Subcellular locations of proteins in unstimulated human THP-1 monocytic cells [1-246 of 2216]

THP-1 is a human monocytic leukaemia cell line widely used as a model of monocytes and macrophages; these cells were left unstimulated. They were gently lysed and their organelles separated on density gradients, and the distribution of each protein across the fractions was measured by mass spectrometry with isobaric tags (hyperLOPIT). A Bayesian classifier trained on established organelle markers then assigned proteins to compartments.

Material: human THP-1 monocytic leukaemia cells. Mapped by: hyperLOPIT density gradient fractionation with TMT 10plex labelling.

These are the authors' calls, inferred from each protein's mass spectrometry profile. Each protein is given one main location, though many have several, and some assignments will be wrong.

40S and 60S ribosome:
gene name,protein name,note
C19orf53,Leydig cell tumor 10 kDa protein homolog,
CCDC124,Coiled-coil domain-containing protein 124,
DERPC,Decreased expression in renal and prostate cancer protein,UniProt's location: nucleus
DRG1,Developmentally-regulated GTP-binding protein 1,
FAU,Ubiquitin-like FUBI-ribosomal protein eS30 fusion protein,
FKBP3,Peptidyl-prolyl cis-trans isomerase FKBP3,UniProt's location: nucleus
LYAR,Cell growth-regulating nucleolar protein,
RPL10,Large ribosomal subunit protein uL16,
RPL10A,Large ribosomal subunit protein uL1,
RPL11,Large ribosomal subunit protein uL5,
RPL12,Large ribosomal subunit protein uL11,
RPL13,Large ribosomal subunit protein eL13,
RPL13A,Large ribosomal subunit protein uL13,
RPL14,Large ribosomal subunit protein eL14,
RPL15,Large ribosomal subunit protein eL15,
RPL17,Large ribosomal subunit protein uL22,
RPL18,Large ribosomal subunit protein eL18,
RPL18A,Large ribosomal subunit protein eL20,
RPL19,Large ribosomal subunit protein eL19,
RPL21,Large ribosomal subunit protein eL21,
RPL22,Large ribosomal subunit protein eL22,
RPL23,Large ribosomal subunit protein uL14,
RPL23A,Large ribosomal subunit protein uL23,
RPL24,Large ribosomal subunit protein eL24,
RPL27,Large ribosomal subunit protein eL27,
RPL27A,Large ribosomal subunit protein uL15,
RPL28,Large ribosomal subunit protein eL28,
RPL29,Large ribosomal subunit protein eL29,
RPL3,Large ribosomal subunit protein uL3,
RPL30,Large ribosomal subunit protein eL30,
RPL31,Large ribosomal subunit protein eL31,
RPL32,Large ribosomal subunit protein eL32,
RPL34,Large ribosomal subunit protein eL34,
RPL35,Large ribosomal subunit protein uL29,
RPL35A,Large ribosomal subunit protein eL33,
RPL36,Large ribosomal subunit protein eL36,
RPL36A,Large ribosomal subunit protein eL42,
RPL37,Large ribosomal subunit protein eL37,
RPL37A,Large ribosomal subunit protein eL43,
RPL38,Large ribosomal subunit protein eL38,
RPL4,Large ribosomal subunit protein uL4,
RPL5,Large ribosomal subunit protein uL18,
RPL6,Large ribosomal subunit protein eL6,
RPL7,Large ribosomal subunit protein uL30,
RPL7A,Large ribosomal subunit protein eL8,
RPL8,Large ribosomal subunit protein uL2,
RPL9,Large ribosomal subunit protein uL6,
RPLP0,Large ribosomal subunit protein uL10,
RPLP2,Large ribosomal subunit protein P2,
RPS10,Small ribosomal subunit protein eS10,
RPS11,Small ribosomal subunit protein uS17,
RPS12,Small ribosomal subunit protein eS12,
RPS13,Small ribosomal subunit protein uS15,
RPS14,Small ribosomal subunit protein uS11,
RPS15,Small ribosomal subunit protein uS19,
RPS15A,Small ribosomal subunit protein uS8,
RPS16,Small ribosomal subunit protein uS9,
RPS17,Small ribosomal subunit protein eS17,
RPS18,Small ribosomal subunit protein uS13,
RPS19,Small ribosomal subunit protein eS19,
RPS2,Small ribosomal subunit protein uS5,
RPS20,Small ribosomal subunit protein uS10,
RPS21,Small ribosomal subunit protein eS21,
RPS23,Small ribosomal subunit protein uS12,
RPS25,Small ribosomal subunit protein eS25,
RPS26,Small ribosomal subunit protein eS26,
RPS27,Small ribosomal subunit protein eS27,
RPS27A,Ubiquitin-ribosomal protein eS31 fusion protein,
RPS28,Small ribosomal subunit protein eS28,
RPS29,Small ribosomal subunit protein uS14,
RPS3,Small ribosomal subunit protein uS3,
RPS3A,Small ribosomal subunit protein eS1,
RPS4X,"Small ribosomal subunit protein eS4, X isoform",
RPS4Y1,"Small ribosomal subunit protein eS4, Y isoform 1",
RPS5,Small ribosomal subunit protein uS7,
RPS6,Small ribosomal subunit protein eS6,
RPS7,Small ribosomal subunit protein eS7,
RPS8,Small ribosomal subunit protein eS8,
RPS9,Small ribosomal subunit protein uS4,
RPSA,Small ribosomal subunit protein uS2,
SBDS,Ribosome maturation protein SBDS,
SERBP1,SERPINE1 mRNA-binding protein 1,
STAU1,Double-stranded RNA-binding protein Staufen homolog 1,

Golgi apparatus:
gene,description,note
ATP2C1,Calcium-transporting ATPase type 2C member 1,
B3GALT6,"Beta-1,3-galactosyltransferase 6",
B3GAT3,Galactosylgalactosylxylosylprotein 3-beta-glucuronosyltransferase 3,
BPNT2,"Golgi-resident adenosine 3',5'-bisphosphate 3'-phosphatase",
CHPF2,Chondroitin sulfate glucuronyltransferase,
CHSY1,Chondroitin sulfate synthase 1,
DIPK2A,Divergent protein kinase domain 2A,
EBAG9,Receptor-binding cancer antigen expressed on SiSo cells,
EXOC3,Exocyst complex component 3,
FAM20B,Glycosaminoglycan xylosylkinase,
FUT4,"Alpha-(1,3)-fucosyltransferase 4",
FUT8,"Alpha-(1,6)-fucosyltransferase",
GALNT1,Polypeptide N-acetylgalactosaminyltransferase 1,
GALNT2,Polypeptide N-acetylgalactosaminyltransferase 2,
GALNT7,N-acetylgalactosaminyltransferase 7,
GLG1,Golgi apparatus protein 1,
GOLGA5,Golgin subfamily A member 5,
GOLIM4,Golgi integral membrane protein 4,
GOLM1,Golgi membrane protein 1,
GOLPH3,Golgi phosphoprotein 3,
GOLT1B,Vesicle transport protein GOT1B,
GOSR1,Golgi SNAP receptor complex member 1,
HS2ST1,Heparan sulfate 2-O-sulfotransferase 1,
KIAA2013,Uncharacterized protein KIAA2013,
MAN1A1,"Mannosyl-oligosaccharide 1,2-alpha-mannosidase IA",
MAN1A2,"Mannosyl-oligosaccharide 1,2-alpha-mannosidase IB",
MAN1B1,"Endoplasmic reticulum mannosyl-oligosaccharide 1,2-alpha-mannosidase",UniProt's location: endoplasmic reticulum
MAN2A1,Alpha-mannosidase 2,
MGAT1,"Alpha-1,3-mannosyl-glycoprotein 2-beta-N-acetylglucosaminyltransferase",
MGAT2,"Alpha-1,6-mannosyl-glycoprotein 2-beta-N-acetylglucosaminyltransferase",
QSOX1,Sulfhydryl oxidase 1,
RAB44,Ras-related protein Rab-44,UniProt's location: cell membrane
SDF4,45 kDa calcium-binding protein,
SLC30A7,Zinc transporter 7,
SLC35B2,Adenosine 3'-phospho 5'-phosphosulfate transporter 1,
SLC38A10,Solute carrier family 38 member 10,
ST3GAL1,"CMP-N-acetylneuraminate-beta-galactosamide-alpha-2,3-sialyltransferase 1",
TM9SF1,Transmembrane 9 superfamily member 1,UniProt's location: lysosome and cytoplasmic vesicle
TM9SF3,Transmembrane 9 superfamily member 3,
TM9SF4,Transmembrane 9 superfamily member 4,
TMEM165,Putative divalent cation/proton antiporter TMEM165,
TPST2,Protein-tyrosine sulfotransferase 2,
UBIAD1,UbiA prenyltransferase domain-containing protein 1,
YIPF3,Protein YIPF3,
YIPF6,Protein YIPF6,
ZDHHC13,Palmitoyltransferase ZDHHC13,
ZFPL1,Zinc finger protein-like 1,

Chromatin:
gene,protein,note
AHCTF1,Protein ELYS,
ARID1A,AT-rich interactive domain-containing protein 1A,
ATAD2,ATPase family AAA domain-containing protein 2,
ATM,Serine-protein kinase ATM,
ATRX,Transcriptional regulator ATRX,
BAZ1A,Bromodomain adjacent to zinc finger domain protein 1A,
BAZ1B,Tyrosine-protein kinase BAZ1B,
BMI1,Polycomb complex protein BMI-1,
BPTF,Nucleosome-remodeling factor subunit BPTF,
BRD3,Bromodomain-containing protein 3,
BRD4,Bromodomain-containing protein 4,
BRD7,Bromodomain-containing protein 7,
CAMSAP1,Calmodulin-regulated spectrin-associated protein 1,UniProt's location: cytoplasm and cytoskeleton
CBX5,Chromobox protein homolog 5,
CDC20,Cell division cycle protein 20 homolog,
CENPC,Centromere protein C,
CEP350,Centrosome-associated protein 350,
CGAS,Cyclic GMP-AMP synthase,
CGGBP1,CGG triplet repeat-binding protein 1,
CHAMP1,Chromosome alignment-maintaining phosphoprotein 1,
CHD1L,Chromodomain-helicase-DNA-binding protein 1-like,
CHD2,Chromodomain-helicase-DNA-binding protein 2,
CHD4,Chromodomain-helicase-DNA-binding protein 4,
CKAP2,Cytoskeleton-associated protein 2,UniProt's location: cytoplasm and cytoskeleton
CKAP5,Cytoskeleton-associated protein 5,
CMAS,N-acylneuraminate cytidylyltransferase,
CTCF,Transcriptional repressor CTCF,
CTDSPL2,CTD small phosphatase-like protein 2,
DEK,Protein DEK,
DENND4B,DENN domain-containing protein 4B,UniProt's location: Golgi
DOCK5,Dedicator of cytokinesis protein 5,UniProt's location: cytoplasm and cell membrane
DPF2,Zinc finger protein ubi-d4,
DYNC1LI2,Cytoplasmic dynein 1 light intermediate chain 2,UniProt's location: cytoplasm and cytoskeleton
EHMT2,Histone-lysine N-methyltransferase EHMT2,
ELF1,ETS-related transcription factor Elf-1,
ELOA,Elongin-A,
EML4,Echinoderm microtubule-associated protein-like 4,UniProt's location: cytoplasm and cytoskeleton
EZH2,Histone-lysine N-methyltransferase EZH2,
FES,Tyrosine-protein kinase Fes/Fps,UniProt's location: cytoplasm and cytosol
GATAD2A,Transcriptional repressor p66-alpha,
GATAD2B,Transcriptional repressor p66-beta,
GLYR1,Cytokine-like nuclear factor N-PAC,
GTF2I,General transcription factor II-I,
GYS1,"Glycogen [starch] synthase, muscle",
H1-0,Histone H1.0,
H1-10,Histone H1.10,
H1-2,Histone H1.2,
H1-3,Histone H1.3,
H1-4,Histone H1.4,
H1-5,Histone H1.5,
H2AX,Histone H2AX,
H2AZ1,Histone H2A.Z,
H4C1,Histone H4,
HMGB1,High mobility group protein B1,
HMGB2,High mobility group protein B2,
HMGB3,High mobility group protein B3,
HMGN1,Non-histone chromosomal protein HMG-14,
HMGN2,Non-histone chromosomal protein HMG-17,
HP1BP3,Heterochromatin protein 1-binding protein 3,
IFI16,Gamma-interferon-inducible protein 16,
INCENP,Inner centromere protein,
JMJD1C,Probable JmjC domain-containing histone demethylation protein 2C,
KDM3A,Lysine-specific demethylase 3A,
KDM3B,Lysine-specific demethylase 3B,
KIF2C,Kinesin-like protein KIF2C,
KIF4A,Chromosome-associated kinesin KIF4A,
LIG3,DNA ligase 3,
LMNA,Prelamin-A/C,
LMNB1,Lamin-B1,
LMNB2,Lamin-B2,
LUZP1,Leucine zipper protein 1,
MACROH2A1,Core histone macro-H2A.1,
MAP1S,Microtubule-associated protein 1S,
MAP7D3,MAP7 domain-containing protein 3,UniProt's location: cytoplasm and cytoskeleton
MBD1,Methyl-CpG-binding domain protein 1,
MEF2D,Myocyte-specific enhancer factor 2D,
MNDA,Myeloid cell nuclear differentiation antigen,
MORF4L1,Mortality factor 4-like protein 1,
MPG,DNA-3-methyladenine glycosylase,
MRE11,Double-strand break repair protein MRE11,
MSH3,DNA mismatch repair protein Msh3,
MSH6,DNA mismatch repair protein Msh6,
MYO9B,Unconventional myosin-IXb,UniProt's location: cytoplasm and cell cortex
NBN,Nibrin,
NCAPD2,Condensin complex subunit 1,
NCAPG,Condensin complex subunit 3,
NDC80,Kinetochore protein NDC80 homolog,
NUP35,Nucleoporin NUP35,
PARP1,Poly [ADP-ribose] polymerase 1,
PAXX,Protein PAXX,
PBRM1,Protein polybromo-1,
PCNT,Pericentrin,UniProt's location: cytoplasm and cytoskeleton
PDS5A,Sister chromatid cohesion protein PDS5 homolog A,
PDS5B,Sister chromatid cohesion protein PDS5 homolog B,
PHC2,Polyhomeotic-like protein 2,
PHF3,PHD finger protein 3,
PHIP,PH-interacting protein,
PNKP,Bifunctional polynucleotide phosphatase/kinase,
POGZ,Pogo transposable element with ZNF domain,
POLR1B,DNA-directed RNA polymerase I subunit RPA2,
POLR1E,DNA-directed RNA polymerase I subunit RPA49,
POLR1G,DNA-directed RNA polymerase I subunit RPA34,
PPIP5K2,Inositol hexakisphosphate and diphosphoinositol-pentakisphosphate kinase 2,UniProt's location: cytoplasm and cytosol
PSIP1,PC4 and SFRS1-interacting protein,
RAD21,Double-strand-break repair protein rad21 homolog,
RCC1,Regulator of chromosome condensation,
RCC2,Protein RCC2,
RFC1,Replication factor C subunit 1,
RIF1,Telomere-associated protein RIF1,
RLF,Zinc finger protein Rlf,
RNF169,E3 ubiquitin-protein ligase RNF169,
RUNX1,Runt-related transcription factor 1,
SATB1,DNA-binding protein SATB1,
SEPTIN11,Septin-11,UniProt's location: cytoplasm and cytoskeleton
SEPTIN6,Septin-6,
SEPTIN9,Septin-9,UniProt's location: cytoplasm and cytoskeleton

The compartments are largely coherent: glycan-processing enzymes such as MAN1A2, FUT4 and CHSY1 sit in the Golgi, N-glycosylation enzymes such as DAD1 and MOGS in the endoplasmic reticulum, and ACOX1, HSD17B4 and PECR in peroxisomes. Some calls are less conventional, such as the dynein subunit DYNC1LI2 with chromatin and the ribosome-recycling factor ABCE1 in the nucleus. These reflect where proteins co-sediment in the gradient, so small or multi-localised pools may be missed.